## Caenorhabditis elegans CELE_K01G5.9 – TASPase homolog

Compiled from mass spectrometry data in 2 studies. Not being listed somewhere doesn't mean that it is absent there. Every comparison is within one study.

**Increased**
- whole L1 larvae of Caenorhabditis elegans (wild type N2) | UV-B (60 mJ/cm2, 6 h) vs mock treatment | 1.5-fold (n=5)
- whole L1 larvae of Caenorhabditis elegans lin-52(n771) mutants | UV-B (60 mJ/cm2, 6 h) vs mock treatment | 1.6-fold (n=5)
- whole adult Caenorhabditis elegans worms fed E. coli HT115 | adult day 12 vs adult day 2, both control RNAi | 1.7-fold (n=5)